Proteins in serum-free conditioned medium of the human HCC4018 neuroendocrine lung cancer cell line (1 to 366 of 1466)

HCC4018 is a non-small cell lung cancer line with neuroendocrine features that expresses high levels of ASCL1, a lineage transcription factor that drives the neuroendocrine program in many lung cancers. The cells are normally grown in serum-containing medium, but were switched to serum-free medium for a day before the conditioned medium was collected. Proteins released into the medium were measured by isobaric-tag mass spectrometry.

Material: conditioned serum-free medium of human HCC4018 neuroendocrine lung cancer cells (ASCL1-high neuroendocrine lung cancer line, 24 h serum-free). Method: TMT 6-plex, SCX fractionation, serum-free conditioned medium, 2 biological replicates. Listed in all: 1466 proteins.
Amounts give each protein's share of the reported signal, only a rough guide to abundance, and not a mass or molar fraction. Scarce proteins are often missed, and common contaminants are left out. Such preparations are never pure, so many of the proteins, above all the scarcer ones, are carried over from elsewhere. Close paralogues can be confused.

1. PCSK1  2.1%, annotated in: cytoplasmic vesicle and secretory vesicle
2. ALDH1A1  1.4%, annotated in: cytoplasm and cytosol
3. CEL  1.3%, annotated in: secreted
4. CPE  1.1%, annotated in: cytoplasmic vesicle and secretory vesicle
5. HSP90AA1  0.84%, annotated in: nucleus and cytoplasm
6. CLSTN1  0.81%, annotated in: postsynaptic cell membrane and endoplasmic reticulum
7. PGK1  0.81%, annotated in: cytoplasm and cytosol
8. HSPA1A/HSPA1B  0.73%, annotated in: cytoplasm and nucleus
9. VGF  0.69%, annotated in: secreted and cytoplasmic vesicle
10. EEF2  0.65%, annotated in: cytoplasm and nucleus
11. PKM2  0.62%
12. ENO1  0.62%, annotated in: cytoplasm and cell membrane
13. MATN2  0.57%, annotated in: secreted
14. HSPD1  0.57%, annotated in: mitochondrion
15. BCAM  0.5%, annotated in: cell membrane
16. HSP90B1  0.49%, annotated in: endoplasmic reticulum and sarcoplasmic reticulum lumen
17. SPTAN1  0.49%, annotated in: cytoplasm and cytoskeleton
18. LGALS3BP  0.46%, annotated in: secreted and extracellular space
19. PPIA  0.45%, annotated in: cytoplasm and secreted
20. HSPA8  0.44%, annotated in: cytoplasm and melanosome
21. GAPDH  0.43%, annotated in: cytoplasm and cytosol
22. IGFBP2  0.4%, annotated in: secreted
23. HSP90AB1  0.4%, annotated in: cytoplasm and melanosome
24. KLK11  0.39%, annotated in: secreted and Golgi
25. NCL  0.39%, annotated in: nucleus and nucleolus
26. HSPA5  0.38%, annotated in: endoplasmic reticulum and melanosome
27. ALDOA  0.38%, annotated in: cytoplasm and myofibril
28. CTSD  0.38%, annotated in: lysosome and melanosome
29. CST3  0.38%, annotated in: secreted
30. MDH2  0.37%, annotated in: mitochondrion
31. APP  0.37%, annotated in: cell membrane and membrane
32. CLSTN3  0.34%, annotated in: postsynaptic cell membrane and endoplasmic reticulum
33. GNS  0.34%, annotated in: lysosome
34. ACTA2  0.33%, annotated in: cytoplasm and cytoskeleton
35. AGRN  0.33%, annotated in: secreted and extracellular space
36. FKBP4  0.33%, annotated in: cytoplasm and cytosol
37. STIP1  0.32%, annotated in: cytoplasm and nucleus
38. TKT  0.32%
39. FGL1  0.32%, annotated in: secreted
40. XRCC6  0.32%, annotated in: nucleus and chromosome
41. NEO1  0.31%, annotated in: cell membrane
42. NRCAM  0.31%, annotated in: cell membrane and cell projection
43. VCP  0.31%, annotated in: cytoplasm and cytosol
44. PDIA3  0.31%, annotated in: endoplasmic reticulum and melanosome
45. IDH1  0.3%, annotated in: cytoplasm and cytosol
46. SERPINF1  0.29%, annotated in: secreted and melanosome
47. HSPA4  0.28%, annotated in: cytoplasm
48. PLOD3  0.28%, annotated in: rough endoplasmic reticulum and endoplasmic reticulum
49. NPTX1  0.28%, annotated in: secreted and cytoplasmic vesicle
50. SCG3  0.28%, annotated in: cytoplasmic vesicle and secretory vesicle
51. MSN  0.28%, annotated in: cell membrane and cytoplasm
52. NPC2  0.27%, annotated in: secreted and endoplasmic reticulum
53. TUBB2C  0.27%
54. TUBA4A  0.27%, annotated in: cytoplasm and cytoskeleton
55. NUMA1  0.26%, annotated in: nucleus and nucleoplasm
56. WDR1  0.26%, annotated in: cytoplasm and cytoskeleton
57. APOE  0.26%, annotated in: secreted and extracellular space
58. ACTN4  0.26%, annotated in: nucleus and cytoplasm
59. PARP1  0.26%, annotated in: chromosome and nucleus
60. PRMT1  0.25%, annotated in: nucleus and nucleoplasm
61. ERP29  0.25%, annotated in: endoplasmic reticulum and melanosome
62. GLG1  0.25%, annotated in: Golgi and cytoplasm
63. NPM1  0.25%, annotated in: nucleus and nucleolus
64. CDH1  0.25%, annotated in: cell junction and adherens junction
65. XRCC5  0.25%, annotated in: nucleus and nucleolus
66. YWHAE  0.24%, annotated in: nucleus and cytoplasm
67. COL1A2  0.24%, annotated in: secreted and extracellular space
68. CKMT1A  0.23%, annotated in: mitochondrion
69. GSN  0.23%, annotated in: cytoplasm and cytoskeleton
70. TFRC  0.23%, annotated in: cell membrane and melanosome
71. PSAP  0.23%, annotated in: lysosome and secreted
72. HMGCS1  0.23%, annotated in: cytoplasm
73. HIST1H1C  0.23%
74. CAP1  0.23%, annotated in: cell membrane
75. PAM  0.23%, annotated in: cytoplasmic vesicle and secretory vesicle membrane
76. APOD  0.23%, annotated in: secreted
77. GGH  0.23%, annotated in: secreted and extracellular space
78. DSG2  0.23%, annotated in: cell membrane and cell junction
79. PABPC1  0.22%, annotated in: cytoplasm and stress granule
80. MYH9  0.22%, annotated in: cytoplasm and cytoskeleton
81. HSPB1  0.22%, annotated in: cytoplasm and nucleus
82. IGFBP5  0.22%, annotated in: secreted and cytoplasm
83. UBC/RPS27A/UBB  0.22%, annotated in: cytoplasm and nucleus
84. COL6A1  0.21%, annotated in: secreted and extracellular space
85. HSPG2  0.21%, annotated in: secreted and extracellular space
86. SPINT1  0.21%, annotated in: secreted and cytoplasm
87. KALRN  0.21%, annotated in: cytoplasm and cytoskeleton
88. PDIA4  0.21%, annotated in: endoplasmic reticulum and melanosome
89. GOLM1  0.21%, annotated in: Golgi
90. FLNA  0.21%, annotated in: cytoplasm and cell cortex
91. HEXA  0.21%, annotated in: lysosome
92. GNB2L1  0.2%
93. CCT5  0.2%, annotated in: cytoplasm and cytoskeleton
94. CFL1  0.2%, annotated in: nucleus and cytoplasm
95. HIST2H2BE  0.2%
96. TPI1  0.2%, annotated in: cytoplasm
97. HNRNPA2B1  0.2%, annotated in: nucleus and nucleoplasm
98. ATRN  0.2%, annotated in: cell membrane and secreted
99. DNASE2  0.19%, annotated in: lysosome
100. QSOX1  0.19%, annotated in: Golgi and secreted
101. IGF2R  0.19%, annotated in: Golgi and endosome membrane
102. CHGA  0.19%, annotated in: secreted and cytoplasmic vesicle
103. ROBO1  0.19%, annotated in: cell membrane and cell projection
104. GAA  0.19%, annotated in: lysosome
105. LOXL2/ENTPD4  0.18%, annotated in: secreted and extracellular space
106. MDH1  0.18%, annotated in: cytoplasm and cytosol
107. GSTP1  0.18%, annotated in: cytoplasm and mitochondrion
108. AKR1B1  0.18%, annotated in: cytoplasm
109. SSB  0.18%, annotated in: nucleus
110. PDCD6IP  0.18%, annotated in: cytoplasm and cytosol
111. PCSK2  0.18%, annotated in: cytoplasmic vesicle and secretory vesicle
112. AHCY  0.18%, annotated in: cytoplasm and melanosome
113. SOD3  0.18%, annotated in: secreted and extracellular space
114. HNRNPA1  0.18%, annotated in: nucleus and cytoplasm
115. TLN1  0.17%, annotated in: cell projection and ruffle membrane
116. CKB  0.17%, annotated in: cytoplasm and cytosol
117. PRDX1  0.17%, annotated in: cytoplasm and melanosome
118. PA2G4  0.17%, annotated in: cytoplasm and nucleus
119. ACLY  0.17%, annotated in: cytoplasm and cytosol
120. DDB1  0.17%, annotated in: cytoplasm and nucleus
121. CTSA  0.17%, annotated in: lysosome
122. CORO1B  0.17%, annotated in: cytoplasm and cytoskeleton
123. UBA1  0.17%, annotated in: cytoplasm and mitochondrion
124. CCT8  0.17%, annotated in: cytoplasm and cytoskeleton
125. ACTN1  0.17%, annotated in: cytoplasm and cytoskeleton
126. RNASET2  0.17%, annotated in: secreted and lysosome
127. NUDC  0.16%, annotated in: cytoplasm and cytoskeleton
128. HNRNPC  0.16%, annotated in: nucleus
129. CDH2  0.16%, annotated in: cell membrane and sarcolemma
130. LMNA  0.16%, annotated in: nucleus and nucleoplasm
131. FLNB  0.16%, annotated in: cytoplasm and cell cortex
132. PTPRF  0.16%, annotated in: membrane
133. HNRNPR  0.16%, annotated in: nucleus and microsome
134. HMGB3  0.16%, annotated in: nucleus and chromosome
135. RUVBL2  0.16%, annotated in: nucleus and nucleoplasm
136. LDHA  0.16%, annotated in: cytoplasm
137. IMPA1  0.16%, annotated in: cytoplasm
138. PGD  0.16%, annotated in: cytoplasm
139. MAP1B  0.16%, annotated in: cytoplasm and cytoskeleton
140. GPI  0.16%, annotated in: cytoplasm and secreted
141. CPD  0.16%, annotated in: cell membrane
142. EIF4A1  0.16%, annotated in: cytoplasm and perinuclear region
143. HDGF  0.16%, annotated in: nucleus and cytoplasm
144. CCT3  0.16%, annotated in: cytoplasm
145. PPIB  0.16%, annotated in: virion and endoplasmic reticulum
146. DPYSL3  0.16%, annotated in: cytoplasm and cell projection
147. PLEC1  0.15%
148. CALR  0.15%, annotated in: endoplasmic reticulum and cytoplasm
149. KRT8  0.15%, annotated in: cytoplasm and nucleus
150. CHGB  0.15%, annotated in: secreted
151. QPCT  0.15%, annotated in: secreted
152. GOT1  0.15%, annotated in: cytoplasm
153. EEF1G  0.15%
154. YWHAZ  0.15%, annotated in: cytoplasm and melanosome
155. AARS  0.15%
156. TPM4  0.15%, annotated in: cytoplasm and cytoskeleton
157. EEF1A2  0.15%, annotated in: endoplasmic reticulum
158. PRDX2  0.15%, annotated in: cytoplasm
159. SND1  0.15%, annotated in: cytoplasm and nucleus
160. CNTN1  0.15%, annotated in: cell membrane
161. HSPH1  0.15%, annotated in: cytoplasm
162. C3  0.15%, annotated in: secreted and cell surface
163. PARK7  0.15%, annotated in: cell membrane and cytoplasm
164. ALDOC  0.15%
165. PSMA6  0.14%, annotated in: cytoplasm and nucleus
166. ACTB  0.14%, annotated in: cytoplasm and cytoskeleton
167. PSMA3  0.14%, annotated in: cytoplasm and nucleus
168. SET  0.14%, annotated in: cytoplasm and cytosol
169. GOT2  0.14%, annotated in: mitochondrion and cell membrane
170. DPP7  0.14%, annotated in: lysosome and cytoplasmic vesicle
171. EPCAM  0.14%, annotated in: lateral cell membrane and cell junction
172. DPP3  0.14%, annotated in: cytoplasm and cytosol
173. HSPE1  0.14%, annotated in: mitochondrion
174. NME1  0.14%, annotated in: cytoplasm and nucleus
175. FASN  0.14%, annotated in: cytoplasm and melanosome
176. COL22A1  0.14%, annotated in: secreted and extracellular space
177. CSRP1  0.14%, annotated in: nucleus
178. EPHA4  0.13%, annotated in: cell membrane and cell projection
179. GSS  0.13%
180. EEF1A1  0.13%, annotated in: cytoplasm and nucleus
181. HNRNPU  0.13%, annotated in: nucleus and chromosome
182. VCL  0.13%, annotated in: cell membrane and cell junction
183. SPTBN1  0.13%, annotated in: cytoplasm and cytoskeleton
184. PFN1  0.13%, annotated in: cytoplasm and cytoskeleton
185. LPL  0.13%, annotated in: cell membrane and secreted
186. TGFB2  0.13%, annotated in: secreted and extracellular space
187. RDX  0.13%, annotated in: cell membrane and cytoplasm
188. CANX  0.13%, annotated in: endoplasmic reticulum and mitochondrion
189. ANP32B  0.13%, annotated in: nucleus and cytoplasm
190. SERPINI1  0.13%, annotated in: secreted and cytoplasmic vesicle
191. PSMA7  0.13%, annotated in: cytoplasm and nucleus
192. PSME1  0.13%
193. SFPQ  0.13%, annotated in: nucleus and cytoplasm
194. TRIM28  0.13%, annotated in: nucleus
195. NFASC  0.13%, annotated in: cell membrane and cell junction
196. HNRNPL  0.13%, annotated in: nucleus and nucleoplasm
197. ECM1  0.13%, annotated in: secreted and extracellular space
198. ADAMTSL2  0.13%, annotated in: secreted
199. FBLN2  0.13%, annotated in: secreted and extracellular space
200. CLTC  0.13%, annotated in: cytoplasmic vesicle membrane and membrane
201. GLOD4  0.13%, annotated in: mitochondrion
202. LUM  0.13%, annotated in: secreted and extracellular space
203. ENPP2  0.13%, annotated in: secreted
204. PUF60  0.13%, annotated in: nucleus
205. PCBP2  0.12%, annotated in: nucleus and cytoplasm
206. PRKCSH  0.12%, annotated in: endoplasmic reticulum
207. CCT6A  0.12%, annotated in: cytoplasm
208. ITGB1  0.12%, annotated in: cell membrane and cell projection
209. CCT2  0.12%, annotated in: cytoplasm
210. SDF4  0.12%, annotated in: Golgi and cytoplasm
211. RCC2  0.12%, annotated in: nucleus and nucleolus
212. ATP6AP2  0.12%, annotated in: endoplasmic reticulum and lysosome
213. KHSRP  0.12%, annotated in: nucleus and cytoplasm
214. DPYSL2  0.12%, annotated in: cytoplasm and cytosol
215. TIMP2  0.12%, annotated in: secreted
216. HNRNPK  0.12%, annotated in: cytoplasm and nucleus
217. TALDO1  0.12%, annotated in: nucleus and cytoplasm
218. HIST1H4J  0.12%
219. DAG1  0.11%, annotated in: secreted and extracellular space
220. TPR  0.11%, annotated in: nucleus and nuclear pore complex
221. HNRNPD  0.11%, annotated in: nucleus and cytoplasm
222. EIF4A3  0.11%, annotated in: nucleus and cytoplasm
223. RUVBL1  0.11%, annotated in: nucleus and nucleoplasm
224. NPTX2  0.11%, annotated in: secreted
225. LFNG  0.11%, annotated in: Golgi
226. RBMX  0.11%, annotated in: nucleus
227. PEBP1  0.11%, annotated in: cytoplasm
228. GDI1  0.11%, annotated in: cytoplasm and Golgi
229. ILF3  0.11%, annotated in: nucleus and nucleolus
230. HIST1H2BL  0.11%
231. CCT7  0.11%, annotated in: cytoplasm
232. GLUL  0.11%, annotated in: cytoplasm and cytosol
233. CANT1  0.11%, annotated in: endoplasmic reticulum and Golgi
234. CRMP1  0.11%, annotated in: cytoplasm and cytoskeleton
235. NID1  0.11%, annotated in: secreted and extracellular space
236. RPL5  0.11%, annotated in: cytoplasm and nucleus
237. NELL1  0.11%, annotated in: cytoplasm and nucleus
238. FSTL5  0.11%, annotated in: secreted
239. SF3B2  0.11%, annotated in: nucleus
240. HEXB  0.11%, annotated in: lysosome and cytoplasmic vesicle
241. AK2  0.11%, annotated in: mitochondrion
242. EZR  0.11%, annotated in: apical cell membrane and cell projection
243. ITLN2  0.11%, annotated in: secreted
244. MAMDC2  0.11%, annotated in: secreted and extracellular space
245. RPA1  0.11%, annotated in: nucleus and pml body
246. INHBA  0.11%, annotated in: secreted
247. COTL1  0.11%, annotated in: cytoplasm and cytoskeleton
248. GBA  0.11%
249. CTSH  0.11%, annotated in: lysosome
250. LDHB  0.11%, annotated in: cytoplasm and mitochondrion
251. MAPRE1  0.11%, annotated in: cytoplasm and cytoskeleton
252. HSPA9  0.1%, annotated in: mitochondrion and nucleus
253. PTBP1  0.1%, annotated in: nucleus
254. HMGB2  0.1%, annotated in: nucleus and chromosome
255. ATP5B  0.1%
256. RPS3A  0.1%, annotated in: cytoplasm and nucleus
257. GDI2  0.1%, annotated in: cytoplasm and membrane
258. ALCAM  0.1%, annotated in: cell membrane and cell projection
259. BAT1  0.1%
260. GANAB  0.1%, annotated in: endoplasmic reticulum and Golgi
261. ENO2  0.1%, annotated in: cytoplasm and cell membrane
262. NUCKS1  0.1%, annotated in: nucleus and chromosome
263. SYNCRIP  0.1%, annotated in: cytoplasm and microsome
264. TARS  0.1%
265. UBA2  0.1%, annotated in: cytoplasm and nucleus
266. P4HB  0.1%, annotated in: endoplasmic reticulum and melanosome
267. CAPZB  0.1%, annotated in: cytoplasm and cytoskeleton
268. LMAN2  0.1%, annotated in: endoplasmic reticulum and Golgi
269. NUCB1  0.1%, annotated in: Golgi and cytoplasm
270. AHSA1  0.1%, annotated in: cytoplasm and cytosol
271. PPA1  0.1%, annotated in: cytoplasm
272. CLSTN2  0.1%, annotated in: postsynaptic cell membrane and endoplasmic reticulum
273. FUBP1  0.1%, annotated in: nucleus
274. QSOX2  0.099%, annotated in: membrane and secreted
275. FAT1  0.099%, annotated in: cell membrane and nucleus
276. SSRP1  0.099%, annotated in: nucleus and nucleolus
277. CCT4  0.099%, annotated in: cytoplasm and melanosome
278. NONO  0.099%, annotated in: nucleus and nucleolus
279. PXDN  0.098%, annotated in: secreted and extracellular space
280. RPS19  0.098%, annotated in: cytoplasm and nucleus
281. GARS  0.097%
282. KPNB1  0.097%, annotated in: cytoplasm and nucleus
283. CSTF2  0.097%, annotated in: nucleus
284. RPS8  0.096%, annotated in: cytoplasm and membrane
285. PRDX6  0.096%, annotated in: cytoplasm and lysosome
286. ADSS  0.096%
287. NELL2  0.095%, annotated in: secreted
288. CNDP2  0.095%, annotated in: cytoplasm
289. PPP5C  0.094%, annotated in: nucleus and cytoplasm
290. IGFBPL1  0.094%, annotated in: secreted
291. KTN1  0.092%, annotated in: endoplasmic reticulum
292. COMP  0.092%, annotated in: secreted and extracellular space
293. C8orf62  0.092%
294. HMGB1  0.092%, annotated in: nucleus and chromosome
295. HSPA13  0.092%, annotated in: microsome and endoplasmic reticulum
296. HNRNPAB  0.092%, annotated in: nucleus and cytoplasm
297. SERPINB6  0.091%, annotated in: cytoplasm
298. BTD  0.091%, annotated in: secreted and extracellular space
299. TAGLN2  0.091%
300. PHGDH  0.091%
301. APOA1BP  0.091%
302. EPHA7  0.091%, annotated in: cell membrane
303. PPME1  0.091%
304. STRAP  0.09%, annotated in: cytoplasm and nucleus
305. ST13  0.09%, annotated in: cytoplasm
306. RPLP0  0.09%, annotated in: nucleus and cytoplasm
307. AK1  0.089%, annotated in: cytoplasm
308. U2AF2  0.089%, annotated in: nucleus
309. SFRS1  0.089%
310. DDX17  0.088%, annotated in: nucleus and nucleolus
311. GALNT2  0.088%, annotated in: Golgi and secreted
312. FSCN1  0.088%, annotated in: cytoplasm and cytosol
313. DDC  0.088%
314. GPR56  0.087%
315. UBE2L3  0.087%, annotated in: nucleus and cytoplasm
316. TUBA1C  0.087%, annotated in: cytoplasm and cytoskeleton
317. LAMP2  0.087%, annotated in: lysosome and endosome membrane
318. PCNA  0.087%, annotated in: nucleus
319. FBLN1  0.087%, annotated in: secreted and extracellular space
320. ARHGDIA  0.087%, annotated in: cytoplasm
321. PRCP  0.087%, annotated in: lysosome
322. NAMPT  0.086%, annotated in: nucleus and cytoplasm
323. SAE1  0.086%, annotated in: nucleus
324. TCP1  0.086%, annotated in: cytoplasm and cytosol
325. F11R  0.086%, annotated in: cell junction and tight junction
326. GPC1  0.085%, annotated in: cell membrane and endosome
327. RBBP4  0.085%, annotated in: nucleus and chromosome
328. TPP1  0.085%, annotated in: lysosome and melanosome
329. RPL3  0.085%, annotated in: nucleus and nucleolus
330. LGMN  0.085%, annotated in: lysosome
331. CCDC124  0.084%, annotated in: cytoplasm and cytoskeleton
332. INADL  0.084%
333. PSMD11  0.084%, annotated in: nucleus and cytoplasm
334. FH  0.084%, annotated in: mitochondrion and cytoplasm
335. FAM3C  0.084%, annotated in: secreted and cytoplasmic vesicle
336. GGCT  0.084%
337. ACTR3  0.083%, annotated in: cytoplasm and cytoskeleton
338. LMNB2  0.082%, annotated in: nucleus
339. ALDH9A1  0.082%, annotated in: cytoplasm and cytosol
340. C4A  0.082%, annotated in: secreted and synapse
341. PTPRS  0.082%, annotated in: cell membrane and cell projection
342. LAMC1  0.082%, annotated in: secreted and extracellular space
343. HIST1H1B  0.081%
344. POSTN  0.081%, annotated in: Golgi and secreted
345. PSMC1  0.081%, annotated in: cytoplasm and nucleus
346. KIAA0174  0.08%
347. EIF3B  0.08%, annotated in: cytoplasm and stress granule
348. CHMP1B  0.08%, annotated in: cytoplasm and cytosol
349. AKR1A1  0.08%, annotated in: cytoplasm and cytosol
350. CORO1C  0.079%, annotated in: cell membrane and cell projection
351. UBE2V2  0.079%
352. CALU  0.079%, annotated in: endoplasmic reticulum and Golgi
353. RPS2  0.079%, annotated in: cytoplasm and nucleus
354. TPM3  0.079%, annotated in: cytoplasm and cytoskeleton
355. PLD3  0.079%, annotated in: endoplasmic reticulum and lysosome
356. FABP5  0.078%, annotated in: cytoplasm and nucleus
357. PRDX5  0.078%, annotated in: mitochondrion and cytoplasm
358. PGAM1  0.078%
359. SMOC1  0.078%, annotated in: secreted and extracellular space
360. COL1A1  0.077%, annotated in: secreted and extracellular space
361. 43 kDa protein (IPI:IPI00640150.1)  0.077%
362. EIF3A  0.077%, annotated in: cytoplasm
363. SORT1  0.076%, annotated in: Golgi and endosome membrane
364. KHDRBS1  0.076%, annotated in: nucleus and cytoplasm
365. SELENBP1  0.076%, annotated in: nucleus and cytoplasm
366. THOP1  0.076%, annotated in: cytoplasm

Prohormone convertase 1 (PCSK1) leads the list, and carboxypeptidase E, VGF and secretogranin-3 rank high as well. All of these are cargo or processing enzymes of neuroendocrine dense-core secretory granules. Cytosolic chaperones and glycolytic enzymes are also abundant, a sign that some intracellular protein in conditioned medium comes from cell leakage rather than secretion.